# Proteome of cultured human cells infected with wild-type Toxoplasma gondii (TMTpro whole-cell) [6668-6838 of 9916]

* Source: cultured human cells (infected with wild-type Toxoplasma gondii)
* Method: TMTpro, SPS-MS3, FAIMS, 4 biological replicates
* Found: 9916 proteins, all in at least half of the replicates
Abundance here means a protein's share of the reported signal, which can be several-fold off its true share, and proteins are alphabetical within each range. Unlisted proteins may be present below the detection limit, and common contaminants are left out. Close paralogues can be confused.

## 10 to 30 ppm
* BPHL, Serine hydrolase BPHL from Homo sapiens
* CAMK2G, Calcium/calmodulin-dependent protein kinase type II subunit gamma from Homo sapiens
* CDK9, Cyclin-dependent kinase 9 from Homo sapiens
* CHEK1, Serine/threonine-protein kinase Chk1 from Homo sapiens
* CHMP6, Charged multivesicular body protein 6 from Homo sapiens
* DNMT3B, DNA (cytosine-5)-methyltransferase 3B from Homo sapiens
* INTS8, Integrator complex subunit 8 from Homo sapiens
* MKRN2, E3 ubiquitin-protein ligase makorin-2 from Homo sapiens
* NPEPL1, Probable aminopeptidase NPEPL1 from Homo sapiens
* OCIAD2, OCIA domain-containing protein 2 from Homo sapiens
* PPP1R9A, Neurabin-1 from Homo sapiens
* PRKCI, Protein kinase C iota type from Homo sapiens
* RELB, Transcription factor RelB from Homo sapiens
* SLC5A4, Probable glucose sensor protein SLC5A4 from Homo sapiens
* STAU1, Double-stranded RNA-binding protein Staufen homolog 1 from Homo sapiens
* TARBP2, RISC-loading complex subunit TARBP2 from Homo sapiens
* TGGT1_215150, AP2 domain transcription factor AP2X-9 from Toxoplasma gondii
* TGGT1_222140, RNA helicase from Toxoplasma gondii
* TGGT1_249790, Acylphosphatase-like domain-containing protein from Toxoplasma gondii
* TGGT1_255930, Transcription factor Iwr1 domain-containing protein from Toxoplasma gondii
* TGGT1_257170, Uncharacterized protein from Toxoplasma gondii
* TGGT1_263500, Putative vacuolar protein sorting-associated protein 26 from Toxoplasma gondii
* TGGT1_267530, t-SNARE coiled-coil homology domain-containing protein from Toxoplasma gondii
* TGGT1_299970, Tetratricopeptide repeat-containing protein from Toxoplasma gondii
* TGGT1_300180, Uncharacterized protein from Toxoplasma gondii
* TGGT1_309400, RecF/RecN/SMC N terminal domain-containing protein from Toxoplasma gondii
* TGGT1_315720, Smg-4/UPF3 family protein from Toxoplasma gondii
* TGGT1_320700, AP2 domain transcription factor AP2IV-1 from Toxoplasma gondii
* TGGT1_363980, Uncharacterized protein from Toxoplasma gondii
* TGGT1_411360, Rhoptry kinase family protein from Toxoplasma gondii
* TMEM161A, Transmembrane protein 161A from Homo sapiens
* TMX3, Protein disulfide-isomerase TMX3 from Homo sapiens
* TYMP, Thymidine phosphorylase from Homo sapiens
* USP20, Ubiquitin carboxyl-terminal hydrolase 20 from Homo sapiens
* ZNF385A, Zinc finger protein 385A from Homo sapiens

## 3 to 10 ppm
* ABHD14B, Putative protein-lysine deacylase ABHD14B from Homo sapiens
* ACBD6, Acyl-CoA-binding domain-containing protein 6 from Homo sapiens
* ALG9, Alpha-1,2-mannosyltransferase ALG9 from Homo sapiens
* ANKRD27, Ankyrin repeat domain-containing protein 27 from Homo sapiens
* ARAP1, Arf-GAP with Rho-GAP domain, ANK repeat and PH domain-containing protein 1 from Homo sapiens
* ATP9A, Probable phospholipid-transporting ATPase IIA from Homo sapiens
* BTN2A1/BTN2A2, Butyrophilin subfamily 2 member A1 from Homo sapiens
* C12orf57, Protein C10 from Homo sapiens
* C1orf52, UPF0690 protein C1orf52 from Homo sapiens
* CCDC6, Coiled-coil domain-containing protein 6 from Homo sapiens
* CCDC97, Coiled-coil domain-containing protein 97 from Homo sapiens
* CCNB2, G2/mitotic-specific cyclin-B2 from Homo sapiens
* CDC42BPA, Serine/threonine-protein kinase MRCK alpha from Homo sapiens
* CDK2AP1/CDK2AP2, Cyclin-dependent kinase 2-associated protein 1 from Homo sapiens
* CHCHD4, Mitochondrial intermembrane space import and assembly protein 40 from Homo sapiens
* CIAO2A, Cytosolic iron-sulfur assembly component 2A from Homo sapiens
* CREBBP, CREB-binding protein from Homo sapiens
* CSK, Tyrosine-protein kinase CSK from Homo sapiens
* CUTA, Protein CutA from Homo sapiens
* DHTKD1, 2-oxoadipate dehydrogenase complex component E1 from Homo sapiens
* EFNB1, Ephrin-B1 from Homo sapiens
* EIF3K, Eukaryotic translation initiation factor 3 subunit K from Homo sapiens
* ELMO1, Engulfment and cell motility protein 1 from Homo sapiens
* ERI1, 3'-5' exoribonuclease 1 from Homo sapiens
* EXT2, Exostosin-2 from Homo sapiens
* FOXC2, Forkhead box protein C2 from Homo sapiens
* GALE, UDP-glucose 4-epimerase from Homo sapiens
* GEMIN6, Gem-associated protein 6 from Homo sapiens
* GTF2H5, General transcription factor IIH subunit 5 from Homo sapiens
* HIVEP1, Zinc finger protein 40 from Homo sapiens
* ITSN2, Intersectin-2 from Homo sapiens
* KCTD18, BTB/POZ domain-containing protein KCTD18 from Homo sapiens
* KDM5C, Lysine-specific demethylase 5C from Homo sapiens
* KMT2E, Inactive histone-lysine N-methyltransferase 2E from Homo sapiens
* KPNA3, Importin subunit alpha-4 from Homo sapiens
* LOXL2, Lysyl oxidase homolog 2 from Homo sapiens
* LRWD1, Leucine-rich repeat and WD repeat-containing protein 1 from Homo sapiens
* MACO1, Macoilin from Homo sapiens
* MAEA, E3 ubiquitin-protein transferase MAEA from Homo sapiens
* MCRIP1, Mapk-regulated corepressor-interacting protein 1 from Homo sapiens
* MCRIP2, MAPK regulated corepressor interacting protein 2 from Homo sapiens
* MFGE8, Lactadherin from Homo sapiens
* MLEC, Malectin from Homo sapiens
* MOB1B/MOB1A, MOB kinase activator 1B from Homo sapiens
* MOCOS, Molybdenum cofactor sulfurase from Homo sapiens
* MRPS11, Small ribosomal subunit protein uS11m from Homo sapiens
* MSI2, RNA-binding protein Musashi homolog 2 from Homo sapiens
* MTFMT, Methionyl-tRNA formyltransferase, mitochondrial from Homo sapiens
* MUS81, Structure-specific endonuclease subunit MUS81 from Homo sapiens
* NAPRT, Nicotinate phosphoribosyltransferase from Homo sapiens
* NIT1, Deaminated glutathione amidase from Homo sapiens
* NSMCE1, Non-structural maintenance of chromosomes element 1 homolog from Homo sapiens
* NT5DC2, 5'-nucleotidase domain-containing protein 2 from Homo sapiens
* NUDT4/NUDT4B/NUDT11/…, Diphosphoinositol polyphosphate phosphohydrolase 2 from Homo sapiens
* PAFAH1B1, Platelet-activating factor acetylhydrolase IB subunit beta from Homo sapiens
* PDCD2L, Programmed cell death protein 2-like from Homo sapiens
* PDZD8, PDZ domain-containing protein 8 from Homo sapiens
* PHLDA3, Pleckstrin homology-like domain family A member 3 from Homo sapiens
* PIPSL, Putative PIP5K1A and PSMD4-like protein from Homo sapiens
* PMF1, Polyamine-modulated factor 1 from Homo sapiens
* PML, Protein PML from Homo sapiens
* POLR3B, DNA-directed RNA polymerase III subunit RPC2 from Homo sapiens
* PREPL, Prolyl endopeptidase-like from Homo sapiens
* PRKACA, cAMP-dependent protein kinase catalytic subunit alpha from Homo sapiens
* PTPN12, Tyrosine-protein phosphatase non-receptor type 12 from Homo sapiens
* RAB11FIP5, Rab11 family-interacting protein 5 from Homo sapiens
* RAB3D, Ras-related protein Rab-3D from Homo sapiens
* REEP3, Receptor expression-enhancing protein 3 from Homo sapiens
* RNF213, E3 ubiquitin-protein ligase RNF213 from Homo sapiens
* RP9, Retinitis pigmentosa 9 protein from Homo sapiens
* RUNX3, Runt-related transcription factor 3 from Homo sapiens
* SEC23B, Protein transport protein Sec23B from Homo sapiens
* SPAG5, Sperm-associated antigen 5 from Homo sapiens
* SPATS2, Spermatogenesis-associated serine-rich protein 2 from Homo sapiens
* SPC24, Kinetochore protein Spc24 from Homo sapiens
* SPG21, Maspardin from Homo sapiens
* STX16, Syntaxin-16 from Homo sapiens
* TAF3, Transcription initiation factor TFIID subunit 3 from Homo sapiens
* TANC1, Protein TANC1 from Homo sapiens
* TBC1D4, TBC1 domain family member 4 from Homo sapiens
* TEX2, Testis-expressed protein 2 from Homo sapiens
* TGGT1_202070, Uncharacterized protein from Toxoplasma gondii
* TGGT1_204350, GTPase from Toxoplasma gondii
* TGGT1_207690, Programmed cell death 5 protein from Toxoplasma gondii
* TGGT1_217870, Palmitoyltransferase from Toxoplasma gondii
* TGGT1_220600, Transporter from Toxoplasma gondii
* TGGT1_222110, PUB domain-containing protein from Toxoplasma gondii
* TGGT1_224000, Uncharacterized protein from Toxoplasma gondii
* TGGT1_225360, Uncharacterized protein from Toxoplasma gondii
* TGGT1_226040, Calmodulin from Toxoplasma gondii
* TGGT1_227860, Small ribosomal subunit protein mS23 from Toxoplasma gondii
* TGGT1_227990, Uncharacterized protein from Toxoplasma gondii
* TGGT1_235670, Uncharacterized protein from Toxoplasma gondii
* TGGT1_236140, Signal recognition particle domain protein from Toxoplasma gondii
* TGGT1_238895, Uncharacterized protein from Toxoplasma gondii
* TGGT1_240520, Oligomerization domain protein from Toxoplasma gondii
* TGGT1_245580, Protein kinase domain-containing protein from Toxoplasma gondii
* TGGT1_248720, Uncharacterized protein from Toxoplasma gondii
* TGGT1_249350, Esterase/lipase/thioesterase domain-containing protein from Toxoplasma gondii
* TGGT1_251480, ATP-dependent RNA helicase from Toxoplasma gondii
* TGGT1_258420, Uncharacterized protein from Toxoplasma gondii
* TGGT1_260580, Uncharacterized protein from Toxoplasma gondii
* TGGT1_260850, Mitochondrial import inner membrane translocase subunit from Toxoplasma gondii
* TGGT1_267620, Multi-pass transmembrane protein from Toxoplasma gondii
* TGGT1_268960, Putative 5'-AMP-activated protein kinase subunit beta-1 family protein from Toxoplasma gondii
* TGGT1_276100, Uncharacterized protein from Toxoplasma gondii
* TGGT1_277790, DEP domain-containing protein from Toxoplasma gondii
* TGGT1_285190, Zinc finger, C3HC4 type (RING finger) domain-containing protein from Toxoplasma gondii
* TGGT1_285520, Trimethylguanosine synthase from Toxoplasma gondii
* TGGT1_286410, RNA-editing substrate-binding complex 6 protein domain-containing protein from Toxoplasma gondii
* TGGT1_291880, Uncharacterized protein from Toxoplasma gondii
* TGGT1_293700, WD domain, G-beta repeat-containing protein from Toxoplasma gondii
* TGGT1_294330, EGF family domain-containing protein from Toxoplasma gondii
* TGGT1_294720, RING-type domain-containing protein from Toxoplasma gondii
* TGGT1_304640, Uncharacterized protein from Toxoplasma gondii
* TGGT1_304720, SWIM-type domain-containing protein from Toxoplasma gondii
* TGGT1_306590, Uncharacterized protein from Toxoplasma gondii
* TGGT1_306895, Transmembrane protein from Toxoplasma gondii
* TGGT1_311625, WD domain, G-beta repeat-containing protein from Toxoplasma gondii
* TGGT1_313930, Transmembrane protein from Toxoplasma gondii
* TGGT1_314900, LisH protein from Toxoplasma gondii
* TGGT1_316200, Phosphoglycerate mutase family protein from Toxoplasma gondii
* TGGT1_319550, GDT1 family protein from Toxoplasma gondii
* TMEM30A, Cell cycle control protein 50A from Homo sapiens
* TOM1, Target of Myb1 membrane trafficking protein from Homo sapiens
* TRIM41, E3 ubiquitin-protein ligase TRIM41 from Homo sapiens
* TRIP10, Cdc42-interacting protein 4 from Homo sapiens
* TSN, Translin from Homo sapiens
* UGT8, 2-hydroxyacylsphingosine 1-beta-galactosyltransferase from Homo sapiens
* VPS37C, Vacuolar protein sorting-associated protein 37C from Homo sapiens
* WWTR1, WW domain-containing transcription regulator protein 1 from Homo sapiens
* ZCCHC17, Zinc finger CCHC domain-containing protein 17 from Homo sapiens
* ZNF3, Zinc finger protein 3 from Homo sapiens
* ZNF320/ZNF813/ZNF28/…, Zinc finger protein 320 from Homo sapiens
* ZNF800, Zinc finger protein 800 from Homo sapiens
* ZNG1A/ZNG1B, Zinc-regulated GTPase metalloprotein activator 1A from Homo sapiens